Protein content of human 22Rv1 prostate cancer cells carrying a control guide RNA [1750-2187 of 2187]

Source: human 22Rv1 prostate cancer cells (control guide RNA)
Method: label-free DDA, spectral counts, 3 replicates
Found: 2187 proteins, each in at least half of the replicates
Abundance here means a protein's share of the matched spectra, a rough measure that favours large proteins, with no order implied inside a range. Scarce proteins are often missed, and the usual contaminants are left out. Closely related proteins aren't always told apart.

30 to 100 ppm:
A0A3B3ISG8 (NADH dehydrogenase [ubiquinone] 1 alpha subcomplex subunit 9, mitochondrial); A0ABB0MV19 (Small ribosomal subunit protein bS6m); AAAS (Aladin); AAMDC (Mth938 domain-containing protein); AARS2 (Alanine--tRNA ligase, mitochondrial); ABHD14B (Putative protein-lysine deacylase ABHD14B); ACADSB (Short/branched chain specific acyl-CoA dehydrogenase, mitochondrial); ACBD3 (Golgi resident protein GCP60); ACTG1 (Actin, cytoplasmic 2); ACTL6A (Actin-like protein 6A); ADNP (Activity-dependent neuroprotector homeobox protein); AGL (Glycogen debranching enzyme); AGPS (Alkylglycerone-phosphate synthase); AHNAK (Neuroblast differentiation-associated protein AHNAK); AK3 (GTP:AMP phosphotransferase AK3, mitochondrial); ANK3 (Ankyrin-3); AP1M1 (AP-1 complex subunit mu-1); AP3B1 (AP-3 complex subunit beta-1); AP3D1 (AP-3 complex subunit delta); AP3S1 (AP-3 complex subunit sigma-1); ARF4 (ADP-ribosylation factor 4); ARF5 (ADP-ribosylation factor 5); ARHGEF2 (Rho guanine nucleotide exchange factor 2); ARHGEF7 (Rho guanine nucleotide exchange factor 7); ARMCX3 (Armadillo repeat-containing X-linked protein 3); ARPC1B (Actin-related protein 2/3 complex subunit 1B).
ARPC5 (Actin-related protein 2/3 complex subunit 5); ASRGL1 (Isoaspartyl peptidase/L-asparaginase); ATG3 (Ubiquitin-like-conjugating enzyme ATG3); ATP5ME (ATP synthase F(0) complex subunit e, mitochondrial); ATP5MJ (ATP synthase membrane subunit j); AURKB (Aurora kinase B); BAG3 (BAG family molecular chaperone regulator 3); BAG6 (Large proline-rich protein BAG6); BAX (Apoptosis regulator BAX); BCAT2 (Branched-chain-amino-acid aminotransferase); BLVRB (Biliverdin reductase B); BRD4 (Bromodomain-containing protein 4); BZW2 (eIF5-mimic protein 1); C8orf33 (Chromosome 8 open reading frame 33); C8orf82 (Chromosome 8 open reading frame 82); CA2 (Carbonic anhydrase 2); CAMK2G (calcium/calmodulin-dependent protein kinase); CAPNS1 (Calpain small subunit 1); CAST (Calpastatin); CC2D1A (Coiled-coil and C2 domain-containing protein 1A); CCDC12 (Coiled-coil domain containing 12); CCDC43 (Coiled-coil domain-containing protein 43); CD81 (CD81 antigen); CDCA8 (Borealin); CDK5RAP3 (CDK5 regulatory subunit-associated protein 3); CDKN2A (Cyclin-dependent kinase inhibitor 2A).
CEBPZ (CCAAT/enhancer-binding protein zeta); CELF2 (CUGBP Elav-like family member 2); CEP170 (Centrosomal protein of 170 kDa); CEPT1 (Choline/ethanolaminephosphotransferase 1); CFAP20 (Cilia- and flagella-associated protein 20); CHMP2A (Charged multivesicular body protein 2A); CLNS1A (Methylosome subunit pICln); CMC1 (COX assembly mitochondrial protein homolog); CMTR1 (Cap-specific mRNA (nucleoside-2'-O-)-methyltransferase 1); CNOT1 (CCR4-NOT transcription complex subunit 1); COLGALT1 (Procollagen galactosyltransferase 1); COPE (Coatomer subunit epsilon); COPS5 (COP9 signalosome complex subunit 5); CPSF2 (Cleavage and polyadenylation specificity factor subunit 2); CRNKL1 (Crooked neck-like protein 1); CSNK1A1 (non-specific serine/threonine protein kinase); CTPS2 (CTP synthase 2); CTSB (Cathepsin B); CYB5R1 (NADH-cytochrome b5 reductase 1); DAXX (Death domain-associated protein 6); DBR1 (Lariat debranching enzyme); DBT (Dihydrolipoamide acetyltransferase component of pyruvate dehydrogenase complex); DCAF1 (DDB1- and CUL4-associated factor 1); DCTD (Deoxycytidylate deaminase); DDX41 (Probable ATP-dependent RNA helicase DDX41); DDX50 (ATP-dependent RNA helicase DDX50).
DDX56 (Probable ATP-dependent RNA helicase DDX56); DHRS2 (Dehydrogenase/reductase SDR family member 2, mitochondrial); DNAJA3 (DnaJ homolog subfamily A member 3, mitochondrial); DNAJB6 (DnaJ homolog subfamily B member 6); DPP3 (Dipeptidyl peptidase 3); DRG2 (Developmentally-regulated GTP-binding protein 2); DSC2 (Desmocollin 2); DSP (Desmoplakin); DTD1 (D-aminoacyl-tRNA deacylase 1); DYNLRB1 (Dynein light chain roadblock-type 1); ECHDC1 (Ethylmalonyl-CoA decarboxylase); EDC3 (Enhancer of mRNA-decapping protein 3); EEA1 (Early endosome antigen 1); EFHD2 (EF-hand domain-containing protein D2); EFL1 (Elongation factor-like GTPase 1); EHD1 (EH domain containing 1); EIF2B3 (Translation initiation factor eIF2B subunit gamma); EIF2B5 (Translation initiation factor eIF2B subunit epsilon); ELP1 (Elongator complex protein 1); ENO2 (Gamma-enolase); ERLIN1 (Erlin-1); ESF1 (ESF1 homolog); EXOSC8 (Exosome complex component RRP43); F5H5P2 (2-oxoisovalerate dehydrogenase subunit alpha); FAM114A2 (Protein FAM114A2); FAM120A (Constitutive coactivator of PPAR-gamma-like protein 1).
FANCD2 (Fanconi anemia group D2 protein); FOXC1 (Forkhead box protein C1); FXR1 (RNA-binding protein FXR1); GALM (Galactose mutarotase); GAMT (Guanidinoacetate N-methyltransferase); GBF1 (Golgi-specific brefeldin A-resistance guanine nucleotide exchange factor 1); GEMIN6 (Gem-associated protein 6); GFM1 (Elongation factor G, mitochondrial); GFPT1 (Glutamine--fructose-6-phosphate aminotransferase [isomerizing] 1); GHITM (Growth hormone-inducible transmembrane protein); GINS1 (DNA replication complex GINS protein PSF1); GINS2 (DNA replication complex GINS protein PSF2); GINS3 (DNA replication complex GINS protein PSF3); GLMN (Glomulin); GNG5 (Guanine nucleotide-binding protein G(I)/G(S)/G(O) subunit gamma-5); GOLT1B (Vesicle transport protein GOT1B); GORASP2 (Golgi reassembly-stacking protein 2); GRSF1 (G-rich sequence factor 1); GSN (Gelsolin); GSTM3 (Glutathione S-transferase Mu 3); GTF2B (Transcription initiation factor IIB); GTF3C5 (General transcription factor 3C polypeptide 5); GTSE1 (G2 and S phase-expressed protein 1); H3BN98 (40S ribosomal protein S15a); HBS1L (HBS1-like protein); HDDC3 (Guanosine-3',5'-bis(diphosphate) 3'-pyrophosphohydrolase MESH1).
HDGFL3 (Hepatoma-derived growth factor-related protein 3); HDHD2 (Haloacid dehalogenase-like hydrolase domain-containing protein 2); HEATR3 (HEAT repeat-containing protein 3); HIKESHI (Protein Hikeshi); HIRIP3 (HIRA-interacting protein 3); HLA-C (HLA class I histocompatibility antigen, C alpha chain); HM13 (Signal peptide peptidase); HNRNPLL (Heterogeneous nuclear ribonucleoprotein L-like); HSD17B4 (Peroxisomal multifunctional enzyme type 2); HSPA14 (Heat shock 70 kDa protein 14); HYPK (Huntingtin-interacting protein K); IDI1 (Isopentenyl-diphosphate Delta-isomerase 1); IFT27 (Intraflagellar transport protein 27 homolog); IGF2R (Cation-independent mannose-6-phosphate receptor); ILK (Scaffold protein ILK); ILVBL (2-hydroxyacyl-CoA lyase 2); IMP3 (U3 small nucleolar ribonucleoprotein protein IMP3); IPO4 (Importin-4); ISOC2 (Isochorismatase domain-containing protein 2); ITPA (Inosine triphosphate pyrophosphatase); JPT1 (Jupiter microtubule associated homolog 1); JUP (Junction plakoglobin); KPNA6 (Importin subunit alpha-7); KRAS (GTPase KRas); LAGE3 (EKC/KEOPS complex subunit LAGE3); LAMTOR1 (Ragulator complex protein LAMTOR1).
LAMTOR3 (Ragulator complex protein LAMTOR3); LPCAT1 (Lysophosphatidylcholine acyltransferase 1); LRBA (Lipopolysaccharide-responsive and beige-like anchor protein); LSM1 (U6 snRNA-associated Sm-like protein LSm1); LSM12 (LSM12 homolog); LSM14B (LSM family member 14B); LYRM7 (Complex III assembly factor LYRM7); M6PR (Cation-dependent mannose-6-phosphate receptor); MACF1 (Microtubule-actin cross-linking factor 1, isoforms 1/2/3/4/5); MAP1B (Microtubule-associated protein 1B); MAP1S (Microtubule-associated protein 1S); MCRIP1 (HCG1818442, isoform CRA_a); MDN1 (Midasin); MEAK7 (MTOR-associated protein MEAK7); MEPCE (7SK snRNA methylphosphate capping enzyme); MMUT (Methylmalonyl-CoA mutase, mitochondrial); MPDU1 (Mannose-P-dolichol utilization defect 1 protein); MPHOSPH8 (M-phase phosphoprotein 8); MRPL18 (Large ribosomal subunit protein uL18m); MRPL19 (Large ribosomal subunit protein bL19m); MRPL2 (Large ribosomal subunit protein uL2m); MRPL22 (Large ribosomal subunit protein uL22m); MRPL24 (Large ribosomal subunit protein uL24m); MRPL28 (Large ribosomal subunit protein bL28m); MRPL39 (Large ribosomal subunit protein mL39); MRPL40 (Large ribosomal subunit protein mL40).
MRPL42 (Large ribosomal subunit protein mL42); MRPL57 (Large ribosomal subunit protein mL63); MRPL58 (Large ribosomal subunit protein mL62); MRPS14 (Small ribosomal subunit protein uS14m); MRPS2 (Small ribosomal subunit protein uS2m); MRPS25 (Small ribosomal subunit protein mS25); MRPS27 (Small ribosomal subunit protein mS27); MRPS30 (Large ribosomal subunit protein mL65); MRPS33 (Small ribosomal subunit protein mS33); MRPS5 (Small ribosomal subunit protein uS5m); MSI2 (RNA-binding protein Musashi homolog 2); MT-ATP8 (ATP synthase F(0) complex subunit 8); MTA1 (Metastasis-associated protein MTA1); MTX2 (Metaxin-2); MYDGF (Myeloid derived growth factor); NAA25 (N-alpha-acetyltransferase 25, NatB auxiliary subunit); NAPA (Alpha-soluble NSF attachment protein); NCDN (Neurochondrin); NCKAP1 (Nck-associated protein 1); NDUFA10 (NADH dehydrogenase [ubiquinone] 1 alpha subcomplex subunit 10, mitochondrial); NDUFA6 (NADH dehydrogenase [ubiquinone] 1 alpha subcomplex subunit 6); NDUFB7 (NADH dehydrogenase [ubiquinone] 1 beta subcomplex subunit 7); NDUFB8 (NADH dehydrogenase [ubiquinone] 1 beta subcomplex subunit 8, mitochondrial); NDUFV3 (NADH dehydrogenase [ubiquinone] flavoprotein 3, mitochondrial); NECAP2 (Adaptin ear-binding coat-associated protein 2); NEFM (Neurofilament medium polypeptide).
NEK9 (Serine/threonine-protein kinase Nek9); NFYC (Nuclear transcription factor Y subunit gamma); NIF3L1 (NIF3-like protein 1); NIPSNAP2 (Protein NipSnap homolog 2); NLRX1 (NLR family member X1); NOMO1 (NODAL modulator 1); NOSIP (Nitric oxide synthase-interacting protein); NOVA2 (NOVA alternative splicing regulator 2); NUDT4 (Diphosphoinositol polyphosphate phosphohydrolase 2); NUP107 (Nuclear pore complex protein Nup107); NUP160 (Nuclear pore complex protein Nup160); NUP214 (Nuclear pore complex protein Nup214); NUP54 (54 kDa nucleoporin); NUP98 (Nuclear pore complex protein Nup98-Nup96); NUSAP1 (Nucleolar and spindle-associated protein 1); OSGEP (tRNA N6-adenosine threonylcarbamoyltransferase); OXA1L (OXA1L mitochondrial inner membrane protein); PALS2 (Protein PALS2); PANK4 (4'-phosphopantetheine phosphatase); PARS2 (Probable proline--tRNA ligase, mitochondrial); PBDC1 (Protein PBDC1); PIR (Pirin); PMVK (Phosphomevalonate kinase); POFUT1 (GDP-fucose protein O-fucosyltransferase 1); POLDIP2 (Polymerase delta-interacting protein 2); POLR1G (DNA-directed RNA polymerase I subunit RPA34).
POLR2C (DNA-directed RNA polymerase II subunit RPB3); PPP1R10 (Serine/threonine-protein phosphatase 1 regulatory subunit 10); PPP1R7 (Protein phosphatase 1 regulatory subunit 7); PPP1R8 (Nuclear inhibitor of protein phosphatase 1); PPP2R1B (Serine/threonine-protein phosphatase 2A 65 kDa regulatory subunit A beta isoform); PPP2R5D (Serine/threonine-protein phosphatase 2A 56 kDa regulatory subunit delta isoform); PPP4R3A (Serine/threonine-protein phosphatase 4 regulatory subunit 3A); PRCP (Lysosomal Pro-X carboxypeptidase); PREB (Guanine nucleotide-exchange factor SEC12); PRKCA (Protein kinase C alpha type); PRKRA (Interferon-inducible double-stranded RNA-dependent protein kinase activator A); PRP4K (Serine/threonine-protein kinase PRP4 homolog); PRPF38B (Pre-mRNA-splicing factor 38B); PSME1 (Proteasome activator complex subunit 1); PSMF1 (Proteasome inhibitor PI31 subunit); PSMG1 (Proteasome assembly chaperone 1); PTPN1 (Tyrosine-protein phosphatase non-receptor type 1); PUM1 (Pumilio homolog 1); PURB (Transcriptional regulator protein Pur-beta); PUS1 (Pseudouridylate synthase 1 homolog); RAB5A (Ras-related protein Rab-5A); RAB8B (Ras-related protein Rab-8B); RAC3 (Ras-related C3 botulinum toxin substrate 3); RBFOX1 (RNA binding protein fox-1 homolog 1); RBM12B (RNA-binding protein 12B); RDH11 (Retinol dehydrogenase 11).
RER1 (Protein RER1); RHOC (Rho-related GTP-binding protein RhoC); RHOT2 (Mitochondrial Rho GTPase); RIDA (2-iminobutanoate/2-iminopropanoate deaminase); RNASET2 (Ribonuclease T2); RNMT (mRNA cap guanine-N(7) methyltransferase); ROCK2 (Rho-associated protein kinase 2); RP2 (Protein XRP2); RPAP3 (RNA polymerase II-associated protein 3); RPE (Ribulose-phosphate 3-epimerase); RPF1 (Ribosome production factor 1); RPP25 (Ribonuclease P protein subunit p25); RRAGA (Ras-related GTP-binding protein A); RRP9 (U3 small nucleolar RNA-interacting protein 2); RTRAF (RNA transcription, translation and transport factor protein); S100A10 (Protein S100-A10); SAAL1 (Protein SAAL1); SCAMP1 (Secretory carrier-associated membrane protein 1); SCAMP2 (Secretory carrier-associated membrane protein 2); SCO2 (Protein SCO2 homolog, mitochondrial); SCRIB (Protein scribble homolog); SDE2 (Splicing regulator SDE2); SEC11A (Signal peptidase complex catalytic subunit SEC11A); SEC23B (Protein transport protein Sec23B); SF3B4 (Splicing factor 3B subunit 4); SKIC3 (Superkiller complex protein 3).
SLC25A12 (Electrogenic aspartate/glutamate antiporter SLC25A12, mitochondrial); SLC25A19 (Mitochondrial thiamine pyrophosphate carrier); SLC2A1 (Solute carrier family 2, facilitated glucose transporter member 1); SLC2A14 (Solute carrier family 2, facilitated glucose transporter member 14); SLC35A4 (SLC35A4 upstream open reading frame protein); SLC4A1AP (Kanadaptin); SLC7A5 (Solute carrier family 7 member 5); SLIT2 (Slit guidance ligand 2); SLTM (SAFB-like transcription modulator); SMARCB1 (SWI/SNF-related matrix-associated actin-dependent regulator of chromatin subfamily B member 1); SMARCC1 (SWI/SNF complex subunit SMARCC1); SORD (Sorbitol dehydrogenase); SPCS3 (Signal peptidase complex subunit 3); SRCAP (Helicase SRCAP); SRPRA (Signal recognition particle receptor subunit alpha); SSR1 (Translocon-associated protein subunit alpha); SSR3 (Translocon-associated protein subunit gamma); STARD9 (StAR-related lipid transfer protein 9); STAT1 (Signal transducer and activator of transcription); STK24 (Serine/threonine-protein kinase 24); STRN (Striatin); STUB1 (E3 ubiquitin-protein ligase CHIP); STXBP3 (Syntaxin-binding protein 3); SUPV3L1 (ATP-dependent RNA helicase SUPV3L1, mitochondrial); SYAP1 (Synapse-associated protein 1); SYPL1 (Synaptophysin like 1).
TBCC (Tubulin-specific chaperone C); TBRG4 (FAST kinase domain-containing protein 4); TERF2 (Telomeric repeat-binding factor 2); TEX10 (Testis-expressed protein 10); TIA1 (Cytotoxic granule associated RNA binding protein TIA1); TIGAR (Fructose-2,6-bisphosphatase TIGAR); TLK2 (Serine/threonine-protein kinase tousled-like 2); TMED7 (Transmembrane emp24 domain-containing protein 7); TMEM205 (Transmembrane protein 205); TMEM263 (Transmembrane protein 263); TMEM30A (Cell cycle control protein 50A); TMEM33 (Transmembrane protein 33); TMEM43 (Transmembrane protein 43); TOE1 (Target of EGR1 protein 1); TOMM20 (Mitochondrial import receptor subunit TOM20 homolog); TP53RK (EKC/KEOPS complex subunit TP53RK); TPM1 (Tropomyosin 1); TRAPPC8 (Trafficking protein particle complex subunit 8); TRIM25 (E3 ubiquitin/ISG15 ligase TRIM25); TRMT112 (Multifunctional methyltransferase subunit TRM112-like protein); TRRAP (Transformation/transcription domain associated protein); TRUB1 (Pseudouridylate synthase TRUB1); TSFM (Elongation factor Ts, mitochondrial); TSPAN6 (Tetraspanin-6); TWF2 (Twinfilin-2); UBA5 (Ubiquitin-like modifier-activating enzyme 5).
UBA52 (Ubiquitin-ribosomal protein eL40 fusion protein); UBA6 (Ubiquitin-like modifier-activating enzyme 6); UBE2O ((E3-independent) E2 ubiquitin-conjugating enzyme); UBL5 (Ubiquitin-like protein 5); UBLCP1 (Ubiquitin-like domain-containing CTD phosphatase 1); UFL1 (E3 UFM1-protein ligase 1); UGDH (UDP-glucose 6-dehydrogenase); UTP14A (U3 small nucleolar RNA-associated protein 14 homolog A); UTP15 (U3 small nucleolar RNA-associated protein 15 homolog); UTP6 (U3 small nucleolar RNA-associated protein 6 homolog); VPS25 (Vacuolar protein-sorting-associated protein 25); VPS26A (Vacuolar protein sorting-associated protein 26A); VPS36 (Vacuolar protein-sorting-associated protein 36); WBP2 (WW domain-binding protein 2); WDR3 (WD repeat-containing protein 3); WDR33 (pre-mRNA 3' end processing protein WDR33); XRCC1 (DNA repair protein XRCC1); YIF1A (Protein YIF1A); YIPF5 (Protein YIPF5); YTHDF3 (YTH domain-containing family protein); ZCCHC8 (Zinc finger CCHC domain-containing protein 8); ZNF207 (Zinc finger protein 207); ZNF428 (Zinc finger protein 428); ZNF787 (Zinc finger protein 787); ZNRD2 (Protein ZNRD2); ZYX (Zyxin).

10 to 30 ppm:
ABI1 (Abl interactor 1); ACACA (Acetyl-CoA carboxylase 1); ANXA4 (Annexin A4); ARFGAP1 (ADP-ribosylation factor GTPase-activating protein 1); ARPC5L (Actin-related protein 2/3 complex subunit 5-like protein); ATAD3B (ATPase family AAA domain-containing protein 3B); ATP5MK (ATP synthase F(0) complex subunit k, mitochondrial); C11orf98 (Uncharacterized protein C11orf98); CCDC137 (Coiled-coil domain containing 137); CD59 (CD59 glycoprotein); COPS7B (COP9 signalosome complex subunit 7b); DAD1 (Dolichyl-diphosphooligosaccharide--protein glycosyltransferase subunit DAD1); DDX20 (Probable ATP-dependent RNA helicase DDX20); DERL1 (Derlin-1); EMC8 (ER membrane protein complex subunit 8); EMG1 (Ribosomal RNA small subunit methyltransferase NEP1); EXOSC7 (Exosome complex component RRP42); FIS1 (Mitochondrial fission 1 protein); FLII (Protein flightless-1 homolog); FTL (Ferritin light chain).
GAA (Lysosomal alpha-glucosidase); GCAT (2-amino-3-ketobutyrate coenzyme A ligase, mitochondrial); GEMIN7 (Gem-associated protein 7); JMJD6 (Bifunctional arginine demethylase and lysyl-hydroxylase JMJD6); KIAA1143 (Uncharacterized protein KIAA1143); LARP4B (La ribonucleoprotein 4B); MAGT1 (Dolichyl-diphosphooligosaccharide--protein glycosyltransferase subunit MAGT1); MGST3 (Glutathione S-transferase 3, mitochondrial); MLEC (Malectin); MRI1 (Methylthioribose-1-phosphate isomerase); MRPL3 (Large ribosomal subunit protein uL3m); MYO1C (Unconventional myosin-Ic); NCAPG (Condensin complex subunit 3); NDUFB4 (NADH dehydrogenase [ubiquinone] 1 beta subcomplex subunit 4); NDUFS5 (NADH dehydrogenase [ubiquinone] iron-sulfur protein 5); NELFA (Negative elongation factor complex member A); NFYA (Nuclear transcription factor Y subunit alpha); NIPSNAP3A (Protein NipSnap homolog 3A); NIT2 (Omega-amidase NIT2); NOM1 (Nucleolar MIF4G domain-containing protein 1).
NTMT1 (N-terminal Xaa-Pro-Lys N-methyltransferase 1); PAPSS1 (Bifunctional 3'-phosphoadenosine 5'-phosphosulfate synthase 1); PDLIM5 (PDZ and LIM domain protein 5); PICALM (Phosphatidylinositol-binding clathrin assembly protein); PM20D2 (Xaa-Arg dipeptidase); PPM1B (Protein phosphatase 1B); PPP3CA (Protein phosphatase 3 catalytic subunit alpha); PPP4C (Serine/threonine-protein phosphatase 4 catalytic subunit); PPP4R2 (Protein phosphatase 4 regulatory subunit 2); PRKAA1 (5'-AMP-activated protein kinase catalytic subunit alpha-1); PRPS2 (Ribose-phosphate pyrophosphokinase 2); PTGR1 (Prostaglandin reductase 1); RAP1A (Ras-related protein Rap-1A); RBM27 (RNA-binding protein 27); RPL26L1 (Ribosomal protein uL24-like); RRAS2 (Ras-related protein R-Ras2); SCCPDH (Saccharopine dehydrogenase-like oxidoreductase); SLC35B2 (Adenosine 3'-phospho 5'-phosphosulfate transporter 1); SPCS1 (Signal peptidase complex subunit 1); STK3 (Serine/threonine-protein kinase 3).
STX4 (Syntaxin-4); SUMF2 (Inactive C-alpha-formylglycine-generating enzyme 2); SYNGR2 (Synaptogyrin-2); TBC1D4 (TBC1 domain family member 4); THOC1 (THO complex subunit 1); TMEM65 (Transmembrane protein 65); TMOD3 (Tropomodulin-3); TMX2 (Thioredoxin-related transmembrane protein 2); TMX3 (Protein disulfide-isomerase TMX3); TNPO3 (Transportin-3); TOLLIP (Toll-interacting protein); TWF1 (Twinfilin-1); WDR82 (WD repeat-containing protein 82); ZC3HAV1 (Zinc finger CCCH-type containing, antiviral 1).